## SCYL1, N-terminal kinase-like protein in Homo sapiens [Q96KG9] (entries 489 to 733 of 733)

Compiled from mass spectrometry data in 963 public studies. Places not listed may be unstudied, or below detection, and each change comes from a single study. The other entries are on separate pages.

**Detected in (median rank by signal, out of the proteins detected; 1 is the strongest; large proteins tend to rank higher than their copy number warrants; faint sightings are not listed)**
HGEK-16 gingival keratinocytes (Homo sapiens with Aggregatibacter aphrophilus) — rank 2100 of 3300 (1 study)
nasal mucosa — rank 2300 of 4000 (1 study)
HPAC cells — rank 2900 of 6100 (1 study)
EGI-1 cells — rank 2800 of 5800 (1 study)
MAST109 cells — rank 3400 of 8700 (1 study)
SK-N-BE(2) cells — rank 3000 of 6600 (2 studies, 2700 to 3300)
AGS cells — rank 2700 of 5300 (3 studies, 2600 to 2900)
Mast97 cells — rank 3500 of 8700 (1 study)
U1 cells (Homo sapiens with Human immunodeficiency virus 1) — rank 3000 of 6400 (1 study)
pancreas — rank 2900 of 6200 (3 studies, 1800 to 3200)
NT2-D1 cells — rank 2600 of 4800 (1 study)
H1792 cells — rank 2000 of 2900 (1 study)
subcutaneous adipose tissue — rank 2300 of 3900 (1 study)
regulatory T cells — rank 2100 of 3100 (1 study)
H4 neuroglioma cells — rank 2200 of 3500 (1 study)
PEER cells — rank 2200 of 3400 (1 study)
dentate gyrus — rank 2600 of 4900 (1 study)
HMEC-1 cells — rank 2200 of 3300 (1 study)
iPSC-derived podocytes — rank 2200 of 3400 (1 study)
A549-ACE2 cells (Homo sapiens with Severe acute respiratory syndrome-related coronavirus) — rank 2800 of 5700 (1 study)
HCC1937 cells — rank 2400 of 4100 (1 study)
PSN1 cells — rank 3600 of 8900 (1 study)
H226 cells — rank 2100 of 3100 (1 study)
CCRF-CEM cells — rank 2300 of 3600 (1 study)
kidney tubules — rank 2700 of 5000 (1 study)
LOUCY cells — rank 2300 of 3600 (1 study)
differentiated neural progenitor cells — rank 2900 of 5900 (1 study)
Huh1 cells — rank 2900 of 5900 (2 studies, 2500 to 3300)
hESC-derived organoids — rank 3200 of 7200 (1 study)
AML cells — rank 2900 of 5800 (4 studies, 2300 to 3200)
HMy2.C1R cells — rank 3400 of 7700 (1 study)
limbal epithelial stem cells — rank 2400 of 4100 (1 study)
MOLT-16 cells — rank 2200 of 3400 (1 study)
MO3.13 cells — rank 2200 of 3200 (1 study)
HGEK-16 gingival keratinocytes — rank 2100 of 3100 (1 study)
LGG275 astrocytoma cells — rank 2800 of 5300 (1 study)
colon — rank 2700 of 4800 (3 studies, 1600 to 3100)
skin — rank 2800 of 5200 (3 studies, 2400 to 2900)
MEG-01 cells — rank 3300 of 7300 (2 studies, 3000 to 3600)
trophectoderm-like cells — rank 3600 of 8600 (1 study)
colorectal tumor — rank 2800 of 5100 (4 studies, 2200 to 3100)
Caki-1 cells — rank 2200 of 3400 (1 study)
pancreatic islets — rank 3000 of 5800 (2 studies, 2900 to 3000)
pheochromocytoma cells — rank 2300 of 3600 (1 study)
A431/CCKBR cells — rank 2300 of 3500 (1 study)
SK-N-BE(2) cells (Homo sapiens with Human alphaherpesvirus 3) — rank 2900 of 5600 (1 study)
MOLT-4 cells — rank 2900 of 5600 (2 studies, 2200 to 3600)
HPAF-II cells — rank 2700 of 4900 (1 study)
spleen — rank 2200 of 3200 (1 study)
Caki-2 cells — rank 2200 of 3300 (1 study)
macrophages — rank 2400 of 3900 (1 study)
HGEK-16 gingival keratinocytes (Homo sapiens with Aggregatibacter aphrophilus with Aggregatibacter actinomycetemcomitans) — rank 2300 of 3300 (1 study)
microglia — rank 3400 of 7200 (1 study)
ALL-SIL cells — rank 2300 of 3300 (1 study)
SK-N-SH cells (Homo sapiens with Severe acute respiratory syndrome coronavirus 2) — rank 2700 of 4600 (1 study)
SK-HEP-1 cells — rank 2400 of 3600 (1 study)
Expi293F cells — rank 2300 of 3400 (1 study)
BxPC-3 cells — rank 2300 of 3300 (1 study)
hippocampal graft (Homo sapiens with Mus musculus) — rank 3500 of 7600 (1 study)
MUTZ-3 cells — rank 2600 of 4200 (1 study)
A375R cells — rank 3100 of 5600 (1 study)
T-REx-293 cells — rank 3400 of 7100 (2 studies, 3200 to 3700)
CD8+ CAR-T cells — rank 3300 of 6400 (1 study)
iPSC-derived cardiomyocyte differentiation culture — rank 2700 of 4400 (1 study)
peripheral blood AML blasts — rank 3100 of 5500 (1 study)
skin organoid epidermis — rank 3400 of 7100 (1 study)
coronary artery endothelial cells — rank 2800 of 4800 (2 studies, 2600 to 3000)
urinary bladder — rank 2800 of 4600 (1 study)
BT40 cells — rank 2800 of 4600 (1 study)
NCI-H2030 cells — rank 3100 of 5600 (2 studies, 2500 to 3700)
HK-2 cells (Homo sapiens with Severe acute respiratory syndrome coronavirus 2) — rank 2700 of 4300 (1 study)
HEK293 Flp-In cells — rank 3800 of 8400 (1 study)
temporal lobe — rank 2600 of 3800 (1 study)
SK-MEL-239 cells — rank 2900 of 4700 (1 study)
KCNR cells — rank 4000 of 8700 (1 study)
peripheral blood leukemia cells — rank 3200 of 5600 (3 studies, 2900 to 3300)
temporal artery — rank 2800 of 4200 (1 study)
CD4+ CAR-T cells — rank 3100 of 5100 (1 study)
neuroblastoma cells — rank 2600 of 3800 (1 study)
HEL cells — rank 3200 of 5500 (1 study)
kidney — rank 3200 of 5400 (2 studies, 2700 to 3600)
keratinocytes — rank 2800 of 4200 (5 studies, 1900 to 3300)
myotubes — rank 3000 of 4800 (1 study)
pluripotent stem cell-derived neurons — rank 2800 of 4100 (1 study)
Capan-2 cells — rank 3000 of 4900 (1 study)
bronchial epithelial cells — rank 3200 of 5500 (1 study)
colorectal cancer organoids — rank 3400 of 6300 (2 studies, 2900 to 3900)
right atrium — rank 3100 of 5200 (2 studies, 2600 to 3700)
colorectal adenoma — rank 3100 of 5200 (2 studies, 3000 to 3200)
kidney organoids — rank 2800 of 4200 (1 study)
bronchoalveolar lavage fluid — rank 3000 of 4600 (1 study)
DAOY cells — rank 3400 of 5900 (2 studies, 2800 to 4000)
Flp-In 293 cells — rank 3900 of 7700 (1 study)
KM12SM cells — rank 3600 of 6700 (1 study)
testis — rank 3400 of 5700 (1 study)
high-grade glioma — rank 3000 of 4600 (1 study)
skull bone marrow — rank 2900 of 4300 (1 study)
pluripotent stem cells — rank 3400 of 5600 (1 study)
HCT-15 cells — rank 3500 of 5900 (2 studies, 3200 to 3700)
blood neutrophils — rank 3200 of 5000 (1 study)
SK-MEL-2 cells — rank 3700 of 6600 (1 study)
bladder cancer cell lines — rank 3200 of 4900 (1 study)
colon cancer cells — rank 3600 of 6100 (1 study)
oral squamous cell carcinoma — rank 3100 of 4600 (1 study)
left atrium — rank 3400 of 5300 (1 study)
vertebra — rank 3600 of 5700 (1 study)
pelvis — rank 3500 of 5400 (1 study)
bronchial epithelial cells (Homo sapiens with Severe acute respiratory syndrome coronavirus 2) — rank 3500 of 5400 (1 study)
patient-derived tumoroids — rank 3900 of 6600 (1 study)
skull — rank 3400 of 5100 (1 study)
bronchial epithelial cells (Homo sapiens with Severe acute respiratory syndrome-related coronavirus) — rank 3600 of 5400 (1 study)
neutrophils — rank 3500 of 5000 (1 study)
VL-17A cells — rank 4000 of 6100 (1 study)
proximal tubular epithelial cells — rank 4100 of 6400 (1 study)
BE(2)-C cells — rank 4500 of 7400 (1 study)
choroid plexus organoids — rank 4200 of 6300 (1 study)
RCC4 cells — rank 4300 of 6300 (1 study)
mammary xenograft tumor (Homo sapiens with Mus musculus) — rank 5000 of 8100 (1 study)
OV231 cells — rank 5000 of 7200 (1 study)

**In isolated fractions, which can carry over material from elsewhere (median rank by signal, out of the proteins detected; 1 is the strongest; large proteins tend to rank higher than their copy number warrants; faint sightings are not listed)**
Caco-2 cells, extracellular vesicles — rank 62 of 1700 (1 study)
MDA-MB-231 cells, mitochondria — rank 220 of 2100 (1 study)
fibroblasts, cytosol — rank 540 of 6100 (1 study)
fibroblasts, cytosol (Homo sapiens with Murine respirovirus) — rank 570 of 5900 (1 study)
T47D cells, mitochondria — rank 470 of 2100 (1 study)
HEK293T cells, gel filtration complex fractions — rank 440 of 1500 (1 study)
K562 cells, lysosomal insoluble fraction — rank 690 of 3600 (1 study)
PNT2 cells, membranes — rank 650 of 3000 (1 study)
angular gyrus, Sarkosyl-soluble fraction — rank 820 of 4000 (1 study)
fibroblasts, organelles (Homo sapiens with Murine respirovirus) — rank 1100 of 6700 (1 study)
fibroblasts, organelles — rank 1100 of 6700 (1 study)
PC-3 cells, extracellular vesicles — rank 840 of 3600 (1 study)
engineered vascular tissue, ECM-enriched extract (guanidine) — rank 1200 of 7800 (1 study)
HEK293 cells, polysome fractions 9-10 — rank 770 of 2900 (1 study)
Huh7 cells, cytoplasm — rank 1100 of 5700 (1 study)
engineered vascular tissue, soluble extract — rank 1300 of 8100 (1 study)
MDA-MB-231 cells, nucleus — rank 1100 of 4600 (1 study)
iPSC-derived cardiac fibroblast matrix, decellularized extracellular matrix — rank 1300 of 5700 (1 study)
glioblastoma cells, mitochondria-associated membranes — rank 1700 of 7500 (1 study)
K562 cells, NP-40-soluble fraction — rank 1500 of 5400 (1 study)
IMR-90 cells, insoluble fraction — rank 1800 of 7300 (1 study)
fibroblasts, nucleus (Homo sapiens with Murine respirovirus) — rank 1800 of 6600 (1 study)
fibroblasts, nucleus — rank 1900 of 6600 (1 study)

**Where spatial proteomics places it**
nucleus — U2OS cells, CFBE41o- cells
cytosol, including cytoskeleton — HCC827 cells, MCF7 cells, NCI-H322 cells
cytosol — HEK293 cells, THP-1 cells

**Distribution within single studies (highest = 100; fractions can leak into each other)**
thyroid cancer cells 100, pleura cancer cell lines 81, prostate cancer cell lines 72, breast cancer cell lines 71, down to biliary tract cancer cell lines 41
RERF-LC-KJ cells 100, ABC-1 cells 72, PC-3 cells 14
HT-29 cells 100, induced pluripotent stem cells 61, RKO cells 45
foreskin fibroblasts 100, embryoid bodies 62, embryonic stem cells 55
KG-1a cells 100, ME-1 cells 57, SET-2 cells 47, SD-1 cells 46, down to ML-2 cells 26
TT cells 100, COR-L24 cells 78, SU.86.86 cells 62, KYSE-270 cells 37
foreskin fibroblasts 100, 2102Ep cells 28
iPSC-derived endothelial cells 100, HUVEC 79, induced pluripotent stem cells 26
PLC/PRF/5 cells 100, PH5CH hepatocytes 90, SNU-182 cells 85, Huh7 cells 77, down to HuH-1 cells 45
MCF7 cells 100, NCI-H1975 cells 94, LPS141 cells 81, A431 cells 77, down to NCI-H2030 cells 43
AsPC-1 cells 100, SW1990 cells 89, Panc 10.05 cells 65, MIA PaCa-2 cells 61, down to PANC-1 cells 51
PLC/PRF/5 cells 100, PH5CM-LTb1 cells 99, PH5CH cells 89, PH5CH-LTm cells 85, down to HuH-1 cells 45
CaOV3 cells 100, SK-OV-3 cells 63, NIH:OVCAR-3 cells 62, KURAMOCHI cells 61, down to JHOC-5 cells 28
MOLM-16 cells 100, K562 cells 39, NOMO-1 cells 31
MDA-MB-231 cells 100, BT-549 cells 45, MCF10A cells 38

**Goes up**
human 22Rv1 prostate cancer cells; PeS-9 (4 µM, 48 h) vs DMSO vehicle: 1.7-fold (n=3)
human A549 lung adenocarcinoma cells pre-treated with interferon alpha; RTCB knockout vs non-targeting control, both pre-treated with interferon alpha: 3.1-fold (n=4)
human bone marrow reticulocytes vs human circulating reticulocytes isolated from peripheral blood; bone marrow (immature) reticulocytes vs circulating reticulocytes: 2-fold (n=4)
surgically resected breast tissue from patients with triple-negative breast cancer; triple-negative breast tumor vs matched adjacent non-tumor tissue: 1.8-fold (n=9)
human Calu-3 cells; SARS-CoV-2 infection (24 h) vs mock: 1.3-fold (n=3)
primary chronic lymphocytic leukemia B cells from peripheral blood of patients, cultured ex vivo; 96 h after BCR stimulation vs before stimulation: 1.6-fold (n=6)
colorectal carcinoma tissue vs colorectal adenoma tissue; colorectal cancer vs adenoma: 1.6-fold (n=30)
induced hepatocytes differentiated from human iPSCs in culture vs human induced pluripotent stem cells; induced hepatocytes vs iPSCs, both control: 2.5-fold (n=5)
H9 human embryonic stem cells differentiating into induced neurons by NGN2 induction; day 2 vs day 0 of neuronal differentiation: 1.4-fold (n=2)
human H9 embryonic stem cell-derived induced neurons at day 20 of differentiation; ATG12 knockout vs wild type: 1.4-fold (n=4)
human iPSC-derived endothelial cells vs human induced pluripotent stem cells; iPSC-derived endothelial cells (day 21) vs undifferentiated iPSCs: 3.5-fold (n=3)
human induced pluripotent stem cells differentiated into keratinocytes in culture; day 17 of differentiation vs day 0: 1.8-fold (n=5)
human Ff-I01 iPSCs differentiated into hepatocyte-like cells in 2D culture; day 13 of differentiation vs day 0 iPSCs: 1.4-fold (n=3)
human Ff-I01 iPSCs differentiated into hepatocyte-like cells in 2D culture; day 17 of differentiation vs day 0 iPSCs: 1.5-fold (n=2)
human Ff-I01 iPSCs differentiated into hepatocyte-like cells in 2D culture; day 21 of differentiation vs day 0 iPSCs: 3.8-fold (n=3)
human JeKo-1 mantle cell lymphoma cells with CRISPR activation; CTL019 CAR-T cells (3 days) vs no CAR-T cells, non-targeting control: 1.5-fold (n=3)
lysosomes isolated by Lyso-IP from human K562 CRISPRi cells (total lysosomal extract); ATP6V1E1 knockdown vs non-targeting control: 2.1-fold (n=3)
fresh-frozen tumour tissue from patients with liver or bile duct cancers; hepatocellular carcinoma vs intrahepatic cholangiocarcinoma on normal liver: 4.6-fold (n=6)
human LNCaP cells grown in charcoal-stripped serum medium; 10 nM R1881 vs ethanol vehicle: 2-fold (n=3)
human MCF10A cells; TGF-β1 (10 days) vs untreated: 1.6-fold (n=2)
human MDA-MB-231 breast cancer cells vs human MCF-10A breast epithelial cells; MDA-MB-231 triple-negative breast cancer cells vs non-tumorigenic MCF-10A cells: 2.6-fold (n=9)
extracellular vesicles secreted by human MOLM-14 acute myeloid leukemia cells; 10 nM crenolanib plus 50 nM HPI-1 vs DMSO control: 1.3-fold (n=3)
human pancreatic ductal adenocarcinoma cells; JWJ-01-306 (5 days) vs DMSO: 1.7-fold (n=3)
human pancreatic ductal adenocarcinoma cells; sotorasib plus JWJ-01-306 vs sotorasib alone (5 days): 1.6-fold (n=3)
human PC3 prostate cancer cells vs human RWPE-1 benign prostate epithelial cells; PC3 prostate cancer cells vs benign RWPE-1 cells, both in MEM: 3.7-fold (n=3)
human RD embryonal rhabdomyosarcoma cells; STAU1 knockdown vs control: 1.6-fold (n=3)
human VCaP prostate cancer cells after 2 days in hormone-deprived medium; 1 nM R1881 for 28 h vs DMSO: 1.7-fold (n=3)

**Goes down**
brain tissue from human donors; c9+FTLD-TDP vs healthy control: 2.1-fold (n=10)
engineered cardiac microtissues from human embryonic stem cell-derived cardiomyocytes and fibroblasts; hESC-macrophage engraftment vs no macrophages, day 14: 1.7-fold (n=9)
human neocortex-derived neuroepithelial stem cell cultures; 60 days of differentiation vs undifferentiated stem cells: 1.6-fold (n=3)
human neocortex-derived neuroepithelial stem cell cultures; 90 days of differentiation vs undifferentiated stem cells: 1.6-fold (n=3)
frontal cortex tissue homogenates from human donors; Alzheimer's disease (Braak 4-6) vs non-demented controls (Braak 0-3): 1.7-fold (n=30)
frontal cortex tissue homogenates from human donors; cerebral amyloid angiopathy vs non-demented controls (Braak 0-3): 2.6-fold (n=5)
human HEK293T cells; chronic heat stress 39 °C for 1 day vs 37 °C, wild type: 1.7-fold (n=3)
human HEK293T cells; cysteine-free medium vs complete medium (24 h): 2.2-fold (n=4)
human HEK293T cells; MG132 vs DMSO in cysteine-free medium: 1.9-fold (n=4)
human induced pluripotent stem cells 201B7 vs human dermal fibroblasts HDF1388 in culture; iPSC 201B7 vs parental dermal fibroblasts: 1.9-fold (n=3)
human Ff-I01 iPSCs differentiated into hepatocyte-like cells in 2D culture; day 7 of differentiation vs day 0 iPSCs: 1.5-fold (n=3)
immune cell-depleted cell pellets (tumor, hepatocyte and stromal cells) from liver tissue of patients with hepatocellular carcinoma; hepatocellular carcinoma tumor vs adjacent non-tumorous liver: 1.8-fold (n=29)
formalin-fixed paraffin-embedded pancreas tissue from people; acinar cell carcinoma vs normal: 2.1-fold (n=9)
formalin-fixed paraffin-embedded pancreas tissue from people; pancreatoblastoma vs normal: 2.6-fold (n=9)
formalin-fixed paraffin-embedded pancreas tissue from people; pancreatic ductal adenocarcinoma vs normal: 1.9-fold (n=9)

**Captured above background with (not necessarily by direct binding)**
anti-FLAG pull-downs from human 293 cells transfected with FLAG-AK2 vs anti-FLAG pull-downs from human 293 cells transfected with empty vector; FLAG-AK2 pull-down vs empty vector pull-down, both SDA crosslinked in cells: 2.1-fold (n=3)
streptavidin pull-downs of biotinylated proteins from human cells expressing TurboID constructs; TurboID-KCNK3 pull-down vs YFP or empty-vector control: quantified only in TurboID-KCNK3 (n=4)
anti-CK1α immunoprecipitates from human cultured cells; wild-type (0 h) CK1α pull-down vs CK1α knockout: 2.1-fold (n=4)
anti-CK1α immunoprecipitates from human cultured cells; wild-type (2 h) CK1α pull-down vs CK1α knockout: 2.2-fold (n=4)
lncRNA RAP-MS pull-downs from human foreskin fibroblasts lytically infected with HCMV Toledo; RNA1.2 sense probe vs antisense probe: quantified only in RNA1.2 sense (n=2)
lncRNA RAP-MS pull-downs from human foreskin fibroblasts lytically infected with HCMV Toledo; RNA4.9 sense probe vs antisense probe: quantified only in RNA4.9 sense (n=2)
anti-HA immunoprecipitates from human HEK293 cells stably expressing GFP or HA-tagged mouse iRhom2; wild-type iRhom2-3xHA pull-down vs GFP control: 2.3-fold (n=3)
streptavidin pull-downs of biotinylated proteins from human HEK293 cells; TurboID-CFTR WT pull-down vs non-transfected cells: quantified only in TurboID-CFTR WT (n=4)
streptavidin pull-downs of biotinylated proteins from human HEK293 DPP9 knockout Flp-In T-REx cells; HA-miniTurboID-DPP9 S730A pull-down vs cells without bait, both with thapsigargin: 17-fold (n=2)
streptavidin pull-downs of biotinylated proteins from human HMC-1.2 mast cell leukemia cells expressing IRE1α-TurboID vs streptavidin pull-downs of biotinylated proteins from human HMC-1.2 mast cell leukemia cells expressing V5-TurboID; IRE1α-TurboID vs V5-TurboID control, both with DMSO: 2.4-fold (n=3)
GFP-Trap pull-downs from human hTERT-RPE1 cells stably expressing GFP-WDFY2 vs GFP-Trap pull-downs from human hTERT-RPE1 cells stably expressing GFP; GFP-WDFY2 pull-down vs GFP alone: quantified only in GFP-WDFY2 (n=3)
anti-GFP pull-downs from human MCF-7 cells expressing doxycycline-induced GFP-tagged proteins; GFP-LC3B pull-down vs GFP-3xFLAG alone: quantified only in LC3B (n=4)
streptavidin pull-downs from human MCF-7 SCYL1 knockout cells expressing BirA fusion proteins; SCYL1(WT)-BirA vs BirA only: 26-fold (n=12)
RIME pull-downs from human MCF7 cells; anti-ER pull-down vs rabbit IgG, both DMSO-treated: 3-fold (n=4)
RIME pull-downs from human MCF7 cells; anti-ER pull-down vs rabbit IgG, both Nutlin-treated: 2.1-fold (n=4)
streptavidin pull-downs from patient-derived glioblastoma culture U3017MG; surface-biotinylated capture vs control capture, hypoxia: quantified only in Surface hypoxia (n=3)
streptavidin pull-downs from patient-derived glioblastoma culture U3017MG; endocytosed biotinylated capture vs control capture, hypoxia: quantified only in Endocytosed hypoxia (n=3)
streptavidin pull-downs from VPS37A knockout human U-2 OS cells expressing FLAG-APEX2, starved for 90 min; APEX2-LC3B pull-down vs APEX2 alone: quantified only in APEX2-LC3B (n=3)
streptavidin pull-downs from human U87MG glioma cells; surface-biotinylated capture vs control capture, normoxia: 3.7-fold (n=3)
streptavidin pull-downs from human U87MG glioma cells; endocytosed biotinylated capture vs control capture, normoxia: 2.8-fold (n=3)
streptavidin pull-downs from human U87MG glioma cells; endocytosed biotinylated capture vs control capture, hypoxia: 3.4-fold (n=3)

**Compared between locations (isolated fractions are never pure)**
Homo sapiens; embryonal carcinoma cells vs foreskin fibroblasts: 2.9-fold lower (n=3)
Homo sapiens; cancer-associated fibroblasts vs cancer cell lines: 1.6-fold higher (n=3)
cortical brain tissue of healthy adult humans; isolated cerebral vessels vs bulk cortical tissue: 2.5-fold lower (n=4)
Homo sapiens; cultured fibroblasts vs cultured keratinocytes: 3.5-fold higher (n=5)
Homo sapiens; embryonic stem cells vs foreskin fibroblasts: quantified only in Fibroblasts (n=3)
Homo sapiens; fibroblasts vs embryonic stem cells: 1.5-fold higher (n=3)
Homo sapiens; fibroblasts vs iPSCs: 1.5-fold higher (n=3)
Homo sapiens; foreskin fibroblasts vs H9 embryonic stem cells: 1.4-fold higher (n=3)
Homo sapiens; foreskin fibroblasts vs HS980 embryonic stem cells: 1.8-fold higher (n=3)
Homo sapiens foreskin fibroblasts; nuclear vs cytoplasmic fraction, mock-infected: 1.9-fold lower (n=3)
human HEK293T cells expressing cleavable epitope-tagged REEP5; microsomes vs cell lysate: 1.6-fold lower (n=3)
Homo sapiens; HT-29 cells vs iPSCs: 1.7-fold higher (n=3)
Homo sapiens; HUVECs vs iPSCs: 2.9-fold higher (n=3)
Homo sapiens; KURAMOCHI vs CAOV3 cells: 1.6-fold lower (n=6)
Homo sapiens; MCF-7 vs HEK293 cells: 2.4-fold higher (n=3)
extracellular vesicles from human MDA-MB-231 breast cancer cells; MoVes vs small EVs: 1.5-fold lower (n=3)
Homo sapiens; PC3 vs 22RV1 cells, both vehicle controls in full medium: 1.7-fold higher (n=2)
Homo sapiens; RKO cells vs iPSCs: 1.3-fold lower (n=3)

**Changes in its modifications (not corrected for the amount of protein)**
S559 phosphorylation (Q96KG9): human cardiac myocytes (HCM) in culture; 10% serum (10 min) vs untreated: 2.5-fold higher (n=4)
S754 phosphorylation (Q96KG9): human OVCAR-8 ovarian cancer cells; brigatinib (2.5 µM, 1 h) vs untreated: 1.7-fold lower (n=3)
S754 phosphorylation (Q96KG9): human SW-480 colorectal adenocarcinoma cells; LB-100 (4 µM, 12 h) vs untreated: 1.6-fold higher (n=4)
S754 phosphorylation (Q96KG9): human SW837 colorectal cancer cells; MRTX1257 (72 h) vs DMSO: 1.5-fold lower (n=4)